TRXM, Thioredoxin M-type, chloroplastic, Chlamydomonas reinhardtii

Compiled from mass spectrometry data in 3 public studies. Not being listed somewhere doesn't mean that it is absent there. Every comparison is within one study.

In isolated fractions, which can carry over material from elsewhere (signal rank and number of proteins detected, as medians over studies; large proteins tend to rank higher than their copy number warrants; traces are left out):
cultured cells, thylakoids — no. 130 of 2200 (1 study)
cultured cells, membranes — no. 280 of 1800 (1 study)

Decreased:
cultures of Chlamydomonas reinhardtii low-starch strain CC-4325 sta1-1 grown in TAP medium; 0.2 M NaCl for 18 h vs time-matched control without added NaCl: 1.3-fold (n=2)